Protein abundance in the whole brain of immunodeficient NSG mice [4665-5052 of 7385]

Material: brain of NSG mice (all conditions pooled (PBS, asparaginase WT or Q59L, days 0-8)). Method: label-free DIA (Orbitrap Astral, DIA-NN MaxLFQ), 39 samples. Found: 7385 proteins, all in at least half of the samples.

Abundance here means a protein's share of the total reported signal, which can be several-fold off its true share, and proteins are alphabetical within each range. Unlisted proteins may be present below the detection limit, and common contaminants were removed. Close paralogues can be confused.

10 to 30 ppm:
Aatk, Serine/threonine-protein kinase LMTK1
Abcg1, ATP-binding cassette sub-family G member 1
Abhd17a, Alpha/beta hydrolase domain-containing protein 17A
Adcy3, Adenylate cyclase type 3
Adgrg1, Adhesion G-protein coupled receptor G1
Adgrg2, Adhesion G-protein coupled receptor G2
Adnp, Activity-dependent neuroprotector homeobox protein
Adpgk, ADP-dependent glucokinase
Aif1l, Allograft inflammatory factor 1-like
Aldh16a1, Aldehyde dehydrogenase family 16 member A1
Aldh1a7, Aldehyde dehydrogenase, cytosolic 1
Aldh1l2, Mitochondrial 10-formyltetrahydrofolate dehydrogenase
Amacr, Alpha-methylacyl-CoA racemase
Amfr, E3 ubiquitin-protein ligase AMFR
Anapc13, Anaphase-promoting complex subunit 13
Anapc7, Anaphase-promoting complex subunit 7
Ankib1, Ankyrin repeat and IBR domain-containing protein 1
Ankle2, Ankyrin repeat and LEM domain-containing protein 2
Ano8, Anoctamin-8
Apc, Adenomatous polyposis coli protein
Apob, Apolipoprotein B-100
Arc, Activity-regulated cytoskeleton-associated protein
Arhgap12, Rho GTPase-activating protein 12
Arhgap17, Rho GTPase-activating protein 17
Arhgap27, Rho GTPase-activating protein 27
Arhgef18, Rho guanine nucleotide exchange factor 18
Arih2, E3 ubiquitin-protein ligase ARIH2
Ascc3, Activating signal cointegrator 1 complex subunit 3
Asphd1, Aspartate beta-hydroxylase domain-containing protein 1
Atrx, Transcriptional regulator ATRX
Babam2, BRISC and BRCA1-A complex member 2
Bace1, Beta-secretase 1
Bad, Bcl2-associated agonist of cell death
Bag1, BAG family molecular chaperone regulator 1
Bdh2, Dehydrogenase/reductase SDR family member 6
Becn1, Beclin-1
Bet1l, BET1-like protein
Bicd2, Protein bicaudal D homolog 2
Bloc1s1, Biogenesis of lysosome-related organelles complex 1 subunit 1
Bnip2, BCL2/adenovirus E1B 19 kDa protein-interacting protein 2
Borcs6, BLOC-1-related complex subunit 6
Borcs7, BLOC-1-related complex subunit 7
Bpnt2, Golgi-resident adenosine 3',5'-bisphosphate 3'-phosphatase
Brap, BRCA1-associated protein
C9orf72, Guanine nucleotide exchange factor C9orf72 homolog
Cabin1, Calcineurin-binding protein cabin-1
Cacng7, Voltage-dependent calcium channel gamma-7 subunit
Cbln2, Cerebellin-2
Cdc26, Anaphase-promoting complex subunit CDC26
Cdh8, Cadherin-8
Celf1, CUGBP Elav-like family member 1
Cgnl1, Cingulin-like protein 1
Chrm3, Muscarinic acetylcholine receptor M3
Ciz1, CDKN1A interacting zinc finger protein 1
Clstn3, Calsyntenin-3
Cnpy3, Protein canopy homolog 3
Cnpy4, Protein canopy homolog 4
Cntn3, Contactin-3
Cobll1, Cordon-bleu protein-like 1
Cog2, Conserved oligomeric Golgi complex subunit 2
Cog3, Conserved oligomeric Golgi complex subunit 3
Cog5, Conserved oligomeric Golgi complex subunit 5
Commd6, COMM domain-containing protein 6
Cops7b, COP9 signalosome complex subunit 7b
Coq3, Ubiquinone biosynthesis O-methyltransferase, mitochondrial
Cpne7, Copine-7
Cpped1, Serine/threonine-protein phosphatase CPPED1
Cracd, Capping protein-inhibiting regulator of actin dynamics
Crot, Peroxisomal carnitine O-octanoyltransferase
Cstf2t, Cleavage stimulation factor subunit 2 tau variant
Cstf3, Cleavage stimulation factor subunit 3
Cttnbp2nl, CTTNBP2 N-terminal-like protein
Cux1, Homeobox protein cut-like 1
Cwc15, Spliceosome-associated protein CWC15 homolog
Dact3, Dapper homolog 3
Dapk3, Death-associated protein kinase 3
Dcaf11, DDB1- and CUL4-associated factor 11
Dcun1d2, DCN1-like protein 2
Degs1, Sphingolipid delta(4)-desaturase DES1
Dgkd, Diacylglycerol kinase delta
Dhcr7, 7-dehydrocholesterol reductase
Dnajb12, DnaJ homolog subfamily B member 12
Dnajb14, DnaJ homolog subfamily B member 14
Dock10, Dedicator of cytokinesis protein 10
Dohh, Deoxyhypusine hydroxylase
Dph7, Diphthine methyltransferase
Dusp23, Dual specificity protein phosphatase 23
Ech1, Delta(3,5)-Delta(2,4)-dienoyl-CoA isomerase, mitochondrial
Eef1akmt1, EEF1A lysine methyltransferase 1
Ehmt1, Histone-lysine N-methyltransferase EHMT1
Elfn1, Protein ELFN1
Eml6, Echinoderm microtubule-associated protein-like 6
Epb41l5, Band 4.1-like protein 5
Erg28, Ergosterol biosynthetic protein 28 homolog
Fam120b, Constitutive coactivator of peroxisome proliferator-activated receptor gamma
Fam171b, Protein FAM171B
Fam210b, Protein FAM210B, mitochondrial
Fam50a, Protein FAM50A
Fam98c, Family with sequence similarity 98, member C
Far1, Fatty acyl-CoA reductase 1
Fbxl18, F-box and leucine-rich repeat protein 18
Fbxw11, F-box/WD repeat-containing protein 11
Fdx2, Ferredoxin-2, mitochondrial
Fig4, Polyphosphoinositide phosphatase
Fkbp9, Peptidyl-prolyl cis-trans isomerase FKBP9
Flrt2, Leucine-rich repeat transmembrane protein FLRT2
Fxyd6, FXYD domain-containing ion transport regulator 6
Fyttd1, UAP56-interacting factor
Gab2, GRB2-associated-binding protein 2
Gas2l1, GAS2-like protein 1
Gdpgp1, GDP-D-glucose phosphorylase 1
Gemin5, Gem-associated protein 5
Gfm2, Ribosome-releasing factor 2, mitochondrial
Gfra2, GDNF family receptor alpha-2
Gga2, ADP-ribosylation factor-binding protein GGA2
Gigyf1, GRB10-interacting GYF protein 1
Glrx2, Glutaredoxin-2, mitochondrial
Gng11, Guanine nucleotide-binding protein G(I)/G(S)/G(O) subunit gamma-11
Golga5, Golgin subfamily A member 5
Gosr1, Golgi SNAP receptor complex member 1
Gpalpp1, GPALPP motifs-containing protein 1
Gpat3, Glycerol-3-phosphate acyltransferase 3
Gpkow, G-patch domain and KOW motifs-containing protein
Gpr107, Protein GPR107
Gprasp2, G-protein coupled receptor-associated sorting protein 2
Grid2, Glutamate receptor ionotropic, delta-2
Gspt2, Eukaryotic peptide chain release factor GTP-binding subunit ERF3B
Gtf2f1, General transcription factor IIF subunit 1
Gtf3c3, General transcription factor IIIC, polypeptide 3
Gtpbp4, GTP-binding protein 4
Guf1, Translation factor Guf1, mitochondrial
Gusb, Beta-glucuronidase
Hbb-bh1, Hemoglobin subunit beta-H1
Hcn3, Potassium/sodium hyperpolarization-activated cyclic nucleotide-gated channel 3
Hdac4, Histone deacetylase 4
Hddc3, Guanosine-3',5'-bis(diphosphate) 3'-pyrophosphohydrolase MESH1
Heatr3, HEAT repeat-containing protein 3
Herc2, E3 ubiquitin-protein ligase HERC2
Icmt, Protein-S-isoprenylcysteine O-methyltransferase
Ift25, Intraflagellar transport protein 25 homolog
Igsf1, Immunoglobulin superfamily member 1
Ikbkb, Inhibitor of nuclear factor kappa-B kinase subunit beta
Impa2, Inositol monophosphatase 2
Inpp4b, Type II inositol 3,4-bisphosphate 4-phosphatase
Insr, Insulin receptor
Ints3, Integrator complex subunit 3
Irs2, Insulin receptor substrate 2
Itga3, Integrin alpha-3
Itga7, Integrin alpha-7
Itgam, Integrin alpha-M
Jmy, Junction-mediating and -regulatory protein
Kank3, KN motif and ankyrin repeat domain-containing protein 3
Kcnj11, ATP-sensitive inward rectifier potassium channel 11
Kctd10, BTB/POZ domain-containing adapter for CUL3-mediated RhoA degradation protein 3
Keap1, Kelch-like ECH-associated protein 1
Kif11, Kinesin-like protein KIF11
Klhl9, Kelch-like protein 9
L3hypdh, Trans-L-3-hydroxyproline dehydratase
Lgals1, Galectin-1
Lpp, Lipoma-preferred partner homolog
Lrfn4, Leucine-rich repeat and fibronectin type-III domain-containing protein 4
Lrp1b, Low-density lipoprotein receptor-related protein 1B
Maged1, Melanoma-associated antigen D1
Man1a2, Mannosyl-oligosaccharide 1,2-alpha-mannosidase IB
Manba, Beta-mannosidase
Map3k4, Mitogen-activated protein kinase kinase kinase 4
Mapk8ip1, C-Jun-amino-terminal kinase-interacting protein 1
Matk, Megakaryocyte-associated tyrosine-protein kinase
Mboat2, Membrane-bound glycerophospholipid O-acyltransferase 2
Mettl9, Protein-L-histidine N-pros-methyltransferase
Mios, GATOR2 complex protein MIOS
Mmrn2, Multimerin-2
Mon1a, Vacuolar fusion protein MON1 homolog A
Mrpl11, Large ribosomal subunit protein uL11m
Mrpl20, Large ribosomal subunit protein bL20m
Mrpl32, Large ribosomal subunit protein bL32m
Mrps18c, Small ribosomal subunit protein bS18m
Mrps35, Small ribosomal subunit protein mS35
Mrto4, mRNA turnover protein 4 homolog
Mta1, Metastasis-associated protein MTA1
Mtm1, Myotubularin
Mttp, Microsomal triglyceride transfer protein large subunit
Myh1, Myosin-1
Naa38, N-alpha-acetyltransferase 38, NatC auxiliary subunit
Napepld, N-acyl-phosphatidylethanolamine-hydrolyzing phospholipase D
Naprt, Nicotinate phosphoribosyltransferase
Nf2, Merlin
Npc1, NPC intracellular cholesterol transporter 1
Nrm, Nurim
Nrp2, Neuropilin-2
Nsg2, Neuronal vesicle trafficking-associated protein 2
Nup210, Nuclear pore membrane glycoprotein 210
Nup85, Nuclear pore complex protein Nup85
Nxf1, Nuclear RNA export factor 1
Odr4, Protein odr-4 homolog
Oma1, Metalloendopeptidase OMA1, mitochondrial
Oxnad1, Oxidoreductase NAD-binding domain-containing protein 1
P2rx7, P2X purinoceptor 7
Paf1, RNA polymerase II-associated factor 1 homolog
Pank2, Pantothenate kinase 2, mitochondrial
Panx2, Pannexin-2
Pard3, Partitioning defective 3 homolog
Parva, Alpha-parvin
Pbrm1, Protein polybromo-1
Pcdh17, Protocadherin 17
Pcdhgc3, Protocadherin gamma-C3
Pcm1, Pericentriolar material 1 protein
Pdcd4, Programmed cell death protein 4
Pde8b, High affinity cAMP-specific and IBMX-insensitive 3',5'-cyclic phosphodiesterase 8B
Pdlim7, PDZ and LIM domain protein 7
Pdzd2, PDZ domain-containing protein 2
Peak1, Inactive tyrosine-protein kinase PEAK1
Pelo, Protein pelota homolog
Pex5, Peroxisomal targeting signal 1 receptor
Phactr4, Phosphatase and actin regulator 4
Phykpl, 5-phosphohydroxy-L-lysine phospho-lyase
Pigo, GPI ethanolamine phosphate transferase 3, catalytic subunit
Pik3ca, Phosphatidylinositol 4,5-bisphosphate 3-kinase catalytic subunit alpha isoform
Pikfyve, 1-phosphatidylinositol 3-phosphate 5-kinase
Pja1, E3 ubiquitin-protein ligase Praja-1
Pja2, E3 ubiquitin-protein ligase Praja-2
Pkn1, Serine/threonine-protein kinase N1
Plekha1, Pleckstrin homology domain-containing family A member 1
Pltp, Phospholipid transfer protein
Plxdc1, Plexin domain-containing protein 1
Plxnd1, Plexin-D1
Pnpla6, Patatin-like phospholipase domain-containing protein 6
Pogz, Pogo transposable element with ZNF domain
Polr1c, DNA-directed RNA polymerases I and III subunit RPAC1
Ppp1r16a, Protein phosphatase 1 regulatory subunit 16A
Ppp1r37, Protein phosphatase 1 regulatory subunit 37
Ppp3cc, Serine/threonine-protein phosphatase 2B catalytic subunit gamma isoform
Ppp4r3a, Serine/threonine-protein phosphatase 4 regulatory subunit 3A
Ppp4r4, Serine/threonine-protein phosphatase 4 regulatory subunit 4
Ppt2, Lysosomal thioesterase PPT2
Prelid3a, PRELI domain containing protein 3A
Prkag3, 5'-AMP-activated protein kinase subunit gamma-3
Prpf38b, Pre-mRNA-splicing factor 38B
Prrc2b, Protein PRRC2B
Psmb10, Proteasome subunit beta type-10
Psmd10, 26S proteasome non-ATPase regulatory subunit 10
Psme2, Proteasome activator complex subunit 2
Ptar1, Protein prenyltransferase alpha subunit repeat containing 1
Pter, N-acetyltaurine hydrolase
Ptk7, Inactive tyrosine-protein kinase 7
Ptprk, Receptor-type tyrosine-protein phosphatase kappa
Pygl, Glycogen phosphorylase, liver form
Q3TQI7, Splicing factor C9orf78 homolog
Q8BGK9, Uncharacterized protein C3orf18 homolog
Q91WE4, UPF0729 protein C18orf32 homolog
Qrich1, Transcriptional regulator QRICH1
Rab13, Ras-related protein Rab-13
Rab15, Ras-related protein Rab-15
Rab1b, Ras-related protein Rab-1B
Rab27a, Ras-related protein Rab-27A
Rab8b, Ras-related protein Rab-8B
Rai14, Ankycorbin
Rasgrp2, RAS guanyl-releasing protein 2
Rbbp6, E3 ubiquitin-protein ligase RBBP6
Rbm27, RNA-binding protein 27
Rbm6, RNA binding motif protein 6
Rela, Transcription factor p65
Rftn1, Raftlin
Rgs12, Regulator of G-protein signaling 12
Rhof, Rho-related GTP-binding protein RhoF
Rint1, RAD50-interacting protein 1
Rit2, GTP-binding protein Rit2
Rmnd5a, E3 ubiquitin-protein ligase RMND5A
Rnf11, RING finger protein 11
Rnf25, E3 ubiquitin-protein ligase RNF25
Robo1, Roundabout homolog 1
Rpa3, Replication protein A 14 kDa subunit
Rpia, Ribose-5-phosphate isomerase
Rps27l, Small ribosomal subunit protein eS27-like
Rps5, Small ribosomal subunit protein uS7
Ryr1, Ryanodine receptor 1
Scaf8, SR-related and CTD-associated factor 8
Scfd2, Sec1 family domain-containing protein 2
Scn8a, Sodium channel protein type 8 subunit alpha
Sdc3, Syndecan-3
Sdc4, Syndecan-4
Sec14l1, SEC14-like protein 1
Selenot, Thioredoxin reductase-like selenoprotein T
Sema4b, Semaphorin-4B
Sema4d, Semaphorin-4D
Sephs2, Selenide, water dikinase 2
Septin10, Septin-10
Sergef, Secretion-regulating guanine nucleotide exchange factor
Serpina1d, Alpha-1-antitrypsin 1-4
Serpina3n, Serine protease inhibitor A3N
Serping1, Plasma protease C1 inhibitor
Sez6, Seizure protein 6
Sf3b5, Splicing factor 3B subunit 5
Sgpl1, Sphingosine-1-phosphate lyase 1
Sh3bp1, SH3 domain-binding protein 1
Shoc2, Leucine-rich repeat protein SHOC-2
Shpk, Sedoheptulokinase
Sidt1, SID1 transmembrane family member 1
Sipa1l3, Signal-induced proliferation-associated 1-like protein 3
Sirt3, NAD-dependent protein deacetylase sirtuin-3
Slc15a2, Solute carrier family 15 member 2
Slc25a33, Solute carrier family 25 member 33
Slc39a6, Zinc transporter ZIP6
Slc4a1ap, Solute carrier family 4 (anion exchanger), member 1, adaptor protein
Slc4a7, Sodium bicarbonate cotransporter 3
Slc5a3, Sodium/myo-inositol cotransporter
Slc6a3, Sodium-dependent dopamine transporter
Slc7a3, Cationic amino acid transporter 3
Slc7a4, Cationic amino acid transporter 4
Slc9a7, Sodium/hydrogen exchanger 7
Slitrk2, SLIT and NTRK-like protein 2
Smarcal1, SWI/SNF-related matrix-associated actin-dependent regulator of chromatin subfamily A-like protein 1
Smarcd1, SWI/SNF-related matrix-associated actin-dependent regulator of chromatin subfamily D member 1
Snx11, Sorting nexin-11
Snx13, Sorting nexin-13
Snx19, Sorting nexin-19
Soat1, Sterol O-acyltransferase 1
Spin1, Spindlin-1
Spock3, Testican-3
Srgap1, SLIT-ROBO Rho GTPase-activating protein 1
Srpra, Signal recognition particle receptor subunit alpha
Srrm1, Serine/arginine repetitive matrix protein 1
Ssbp2, Single-stranded DNA-binding protein 2
Ssh3, Protein phosphatase Slingshot homolog 3
Ssu72, RNA polymerase II subunit A C-terminal domain phosphatase SSU72
Stambpl1, AMSH-like protease
Steap2, Metalloreductase STEAP2
Supt6h, Transcription elongation factor SPT6
Sympk, Symplekin
Syndig1, Synapse differentiation-inducing gene protein 1
Synpo2, Synaptopodin-2
Tac3, Tachykinin-3
Tamalin, General receptor for phosphoinositides 1-associated scaffold protein
Tatdn1, Deoxyribonuclease TATDN1
Tbc1d22b, TBC1 domain family, member 22B
Tbl1x, F-box-like/WD repeat-containing protein TBL1X
Tbl2, Transducin beta-like protein 2
Terf2, Telomeric repeat-binding factor 2
Th, Tyrosine 3-monooxygenase
Thbs1, Thrombospondin-1
Thoc5, THO complex subunit 5 homolog
Thumpd3, tRNA (guanine(6)-N(2))-methyltransferase THUMP3
Timm23, Mitochondrial import inner membrane translocase subunit Tim23
Tlcd4, TLC domain-containing protein 4
Tm9sf3, Transmembrane 9 superfamily member 3
Tmem132b, Transmembrane protein 132B
Tmem186, Transmembrane protein 186
Tmem229a, Transmembrane protein 229A
Tmlhe, Trimethyllysine dioxygenase, mitochondrial
Tnfrsf21, Tumor necrosis factor receptor superfamily member 21
Tns2, Tensin-2
Tom1l1, TOM1-like protein 1
Tor1a, Torsin-1A
Trappc14, Trafficking protein particle complex subunit 14
Trmt1, tRNA (guanine(26)-N(2))-dimethyltransferase
Trmu, Mitochondrial tRNA-specific 2-thiouridylase 1
Trpm3, Transient receptor potential cation channel subfamily M member 3
Ttc39b, Tetratricopeptide repeat protein 39B
Ttc9b, Tetratricopeptide repeat protein 9B
Tubgcp4, Gamma-tubulin complex component 4
Txlna, Alpha-taxilin
Uaca, Uveal autoantigen with coiled-coil domains and ankyrin repeats
Ubap2, Ubiquitin-associated protein 2
Ube2h, Ubiquitin-conjugating enzyme E2 H
Ubp1, Upstream-binding protein 1
Unc13c, Protein unc-13 homolog C
Unc5a, Netrin receptor UNC5A
Usp19, Ubiquitin carboxyl-terminal hydrolase 19
Usp29, Ubiquitin carboxyl-terminal hydrolase 29
Usp46, Ubiquitin carboxyl-terminal hydrolase 46
Vma12, Vacuolar ATPase assembly protein VMA12
Vma22, Vacuolar ATPase assembly protein VMA22
Vps26c, Vacuolar protein sorting-associated protein 26C
Vps9d1, VPS9 domain-containing protein 1
Wdr18, WD repeat-containing protein 18
Wwox, WW domain-containing oxidoreductase
Xrn1, 5'-3' exoribonuclease 1
Yipf6, Protein YIPF6
Yod1, Ubiquitin thioesterase OTU1
Zbtb16, Zinc finger and BTB domain containing 16
Zc3h11a, Zinc finger CCCH domain-containing protein 11A
Zc3h14, Zinc finger CCCH domain-containing protein 14
Zc3h4, Zinc finger CCCH domain-containing protein 4
Zfand1, AN1-type zinc finger protein 1
Zfr2, Zinc finger RNA binding protein 2
Znf365, Protein ZNF365
Znf385a, Zinc finger protein 385A
Zpr1, Zinc finger protein ZPR1